# cspA Cold shock protein CspA, Escherichia coli

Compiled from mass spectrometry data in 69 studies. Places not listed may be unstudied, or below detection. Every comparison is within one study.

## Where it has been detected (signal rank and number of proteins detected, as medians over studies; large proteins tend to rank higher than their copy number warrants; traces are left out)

  cultured cells (Escherichia coli with Escherichia virus T7) | no. 99 of 2700 (1 study)
  cultured cells (Escherichia coli with Escherichia phage hildybeyeler) | no. 96 of 2400 (1 study)
  cultured cells | no. 340 of 1600 (59 studies, middle half 170 to 660)
  biofilm | no. 390 of 2100 (2 studies, 2 to 770)
  cultured cells (Escherichia coli with Piromyces finnis) | no. 360 of 1600 (1 study)
  cultured cells (Escherichia coli with Eggerthella lenta) | no. 370 of 1300 (1 study)
  SNU-C5 cells (Homo sapiens with Escherichia coli) | no. 4700 of 9100 (1 study)

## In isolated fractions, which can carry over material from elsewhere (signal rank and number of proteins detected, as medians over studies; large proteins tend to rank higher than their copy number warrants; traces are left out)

  cultured cells, OOPS interphase | no. 26 of 1100 (1 study)
  cultured cells, ribosomes | no. 56 of 660 (1 study)
  cultured cells, Tris-soluble fraction | no. 95 of 830 (1 study)
  cultured cells, protein aggregates | no. 200 of 2400 (1 study)
  cultured cells, insoluble fraction | no. 220 of 2000 (2 studies, 1 to 440)
  cultured cells, soluble fraction | no. 270 of 2100 (1 study)

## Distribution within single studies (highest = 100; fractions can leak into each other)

  fractions of cultured cells: Tris-soluble fraction 100

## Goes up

  45 min outgrowth vs stationary phase (0 min), in Escherichia coli K-12 cells growing in LB: 63× (n=2)
  90 min outgrowth vs stationary phase (0 min), in Escherichia coli K-12 cells growing in LB: 22× (n=2)
  15 min outgrowth vs stationary phase (0 min), in Escherichia coli K-12 cells growing in LB: 24× (n=2)
  sdsR deletion vs wild type, in Escherichia coli K-12 MG1655 cells grown in Gutnick minimal medium and nitrogen-starved for 24 h: 2× (n=3)
  nitroxoline-resistant mutant M7 vs wild type, in Escherichia coli ATCC 25922 grown to early stationary phase in Mueller-Hinton broth: 1.6× (n=4)
  nitroxoline-resistant mutant M10 vs wild type, in Escherichia coli ATCC 25922 grown to early stationary phase in Mueller-Hinton broth: 3.8× (n=4)
  tusA deletion vs wild type, in Escherichia coli BW25113 cells grown anaerobically in LB with nitrate: 2× (n=3)
  mnmA deletion vs wild type, in Escherichia coli BW25113 cells grown anaerobically in LB with nitrate: 3.2× (n=3)
  corramycin (0.125x MIC) vs DMSO, in Escherichia coli ATCC 25922 cells grown in LB to early stationary phase: 5.4× (n=4)
  glucose plus casamino acids vs glucose only, wild type, in Escherichia coli BW25113 cells grown in M9 minimal medium: 1.8× (n=3)
  glucose plus casamino acids vs glucose only, strain LY177, in Escherichia coli cells grown in M9 minimal medium: 1.8× (n=3)
  0.05 mM IPTG vs no IPTG, phaB plasmid, in engineered E. coli strain MX203 cultures: 1.7× (n=3)
  EPEC-0 infection (2 h) vs uninfected, in human SNU-C5 colorectal cancer cells: 60× (n=2)
  EPEC-1 infection (2 h) vs uninfected, in human SNU-C5 colorectal cancer cells: 280× (n=2)
  EPEC-2 infection (2 h) vs uninfected, in human SNU-C5 colorectal cancer cells: 220× (n=2)
  EPEC-1 TirAA infection (2 h) vs uninfected, in human SNU-C5 colorectal cancer cells: 320× (n=2)

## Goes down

  L31 deletion vs wild type, in Escherichia coli K-12 MG1655 cells: 2.6× (n=3)
  editing-deficient IleRS vs wild-type IleRS, both with clpB deletion and norvaline added, in Escherichia coli K-12 cells: 2.3× (n=4)
  norvaline added vs no addition, editing-deficient IleRS with clpB deletion, in Escherichia coli K-12 cells: 1.9× (n=4)
  human serum vs RPMI medium, 2 h, in Escherichia coli clinical strain B36 cells: 2.1× (n=6)
  nanopillar surface NW-850-5 vs smooth titanium control surface, in Escherichia coli K12 cells recovered from titanium discs after 24 h: 1.5× (n=3)
  fur deletion vs wild type, anaerobic growth, in uropathogenic Escherichia coli CFT073 cells grown in MOPS glucose minimal medium: 9.4× (n=3)
  aerobic vs anaerobic growth, wild type, in uropathogenic Escherichia coli CFT073 cells grown in MOPS glucose minimal medium: 5.6× (n=3)
  fur deletion vs wild type, anaerobic growth, in Escherichia coli K-12 MG1655 cells grown in MOPS glucose minimal medium: 2.8× (n=3)
  aerobic vs anaerobic growth, wild type, in Escherichia coli K-12 MG1655 cells grown in MOPS glucose minimal medium: 3.6× (n=3)
  carbon starvation (4 h in M9 salts without carbon) vs exponential growth in LB, in Escherichia coli K-12 cultures grown in LB: 5× (n=2)
  exponential phase vs lag phase, in Escherichia coli K-12 DH5α cells grown in M9LB medium: 3× (n=3)
  early stationary phase vs exponential phase, in Escherichia coli K-12 DH5α cells grown in M9LB medium: 3.8× (n=3)
  exponential phase vs lag phase, in OOPS interphase (protein-RNA adducts) from UV-cross-linked Escherichia coli K-12 DH5α cells grown in M9LB medium: 3.5× (n=3)
  early stationary phase vs exponential phase, in OOPS interphase (protein-RNA adducts) from UV-cross-linked Escherichia coli K-12 DH5α cells grown in M9LB medium: 1.9× (n=3)
  RNase digestion vs no RNase, in OOPS interphase (protein-RNA adducts) from UV-cross-linked Escherichia coli cells: 2.3× (n=4)
  lon E240K suppressor vs rnpA49 parent, both at 30 C, in Escherichia coli K-12 MG1655 cultures: 1.4× (n=2)
  5x rnpA49 amplification vs rnpA49 parent, both at 30 C, in Escherichia coli K-12 MG1655 cultures: 1.5× (n=2)
  5x rnpA49 amplification vs rnpA49 parent, both at 40 C, in Escherichia coli K-12 MG1655 cultures: 1.4× (n=2)
  K4M-derived strains (cnFDH) vs K4e parent (psFDH), during mevalonate production, in formatotrophic engineered Escherichia coli strains carrying a mevalonate pathway plasmid, grown on formate and glucose: 4.3× (n=4)
  K4M* strain vs K4e parental strain, during mevalonate production, in engineered formatotrophic Escherichia coli K4 strains carrying the mevalonate pathway plasmid: 3.2× (n=4)
  evolved K4Me1 vs K4e parental strain, during mevalonate production, in engineered formatotrophic Escherichia coli K4 strains carrying the mevalonate pathway plasmid: 5.5× (n=4)
  evolved K4Me2 vs K4e parental strain, during mevalonate production, in engineered formatotrophic Escherichia coli K4 strains carrying the mevalonate pathway plasmid: 3.7× (n=4)
  evolved K4Me2 vs K4e parental strain, in engineered formatotrophic Escherichia coli K4 strains: 6.5× (n=3)
  stationary phase (22 h) vs exponential phase (3 h), in Escherichia coli BLR(DE3) cells grown in Luria Bertani broth: 9.8× (n=5)
  Resc4 expression vs natural metC expression, in soluble fraction of E. coli delta metC cells grown in minimal medium to stationary phase: 2.3× (n=3)

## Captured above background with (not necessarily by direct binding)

  RpoC-3xFLAG pull-down vs no-FLAG control pull-down, in anti-FLAG pull-downs from formaldehyde-crosslinked Escherichia coli MG1655 cultures: 3× (n=3)

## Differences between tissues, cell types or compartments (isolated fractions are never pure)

  Tris/Triton X-100-soluble fraction vs Tris-soluble fraction, in Escherichia coli K-12 MG1655 cells grown in LB to early stationary phase: quantified only in Tris-soluble (n=3)
  outer membrane vesicles vs parent whole bacteria, in Escherichia coli cultured cells: 30× lower (n=3)